# RINT1-like protein MAG2 (MAG2) in Arabidopsis thaliana

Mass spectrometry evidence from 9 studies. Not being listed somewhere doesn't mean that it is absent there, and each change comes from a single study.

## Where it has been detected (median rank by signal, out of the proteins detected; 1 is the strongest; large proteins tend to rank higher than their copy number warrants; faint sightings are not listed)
root — #2000 of 7600 (3 studies, 1100 to 5400)
whole plant — #3800 of 8300 (2 studies, 930 to 6800)
seedling — #3900 of 6100 (1 study)
seed — #4900 of 7800 (1 study)

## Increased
nitrogen starvation vs control with nitrogen, in atg7 knockout — Arabidopsis thaliana plants — 2.4x (n=4)

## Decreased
imbibed (48 h) vs after-ripened seeds, monosomal fraction — seeds of Arabidopsis thaliana accession Cvi-0 — 3.2x (n=3)

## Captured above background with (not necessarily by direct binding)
CASP1-TurboID vs plasma membrane TurboID (SYP122) — streptavidin pull-downs from roots of Arabidopsis thaliana seedlings fed biotin — quantified only in CASP1-TurboID (n=3)